Title: OSM3-like kinesin (C4B63_2g433) in Trypanosoma cruzi

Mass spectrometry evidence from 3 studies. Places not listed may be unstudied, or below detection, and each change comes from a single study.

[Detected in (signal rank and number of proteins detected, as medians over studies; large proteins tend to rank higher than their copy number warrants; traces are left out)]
  trypomastigotes	#110 of 2300 (1 study)
  cultured cells (Trypanosoma cruzi with Rattus norvegicus)	#220 of 3100 (1 study)
  cultured cells	#230 of 3200 (1 study)

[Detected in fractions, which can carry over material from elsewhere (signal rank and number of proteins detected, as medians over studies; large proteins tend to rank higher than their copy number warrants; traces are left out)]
  cultured cells, soluble fraction	#240 of 2000 (1 study)

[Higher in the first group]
  metacyclic trypomastigotes vs epimastigotes [Trypanosoma cruzi Sylvio X10 metacyclic trypomastigotes purified from culture vs Trypanosoma cruzi Sylvio X10 epimastigotes from axenic culture]: 1.4× (n=4)